# KLHL41 KBTBD10 protein in Bos taurus

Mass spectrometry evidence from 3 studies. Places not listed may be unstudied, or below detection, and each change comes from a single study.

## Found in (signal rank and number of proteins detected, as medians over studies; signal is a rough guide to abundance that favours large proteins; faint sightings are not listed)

  longissimus thoracis muscle — #77 of 600 (1 study)
  skeletal muscle — #150 of 220 (1 study)
  myoblasts — #1900 of 4800 (1 study)

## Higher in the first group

  primary bovine myoblast lines derived from skeletal muscle and expanded in culture | conventional differentiation medium vs undifferentiated myoblasts in myoblast medium | 4x (n=2)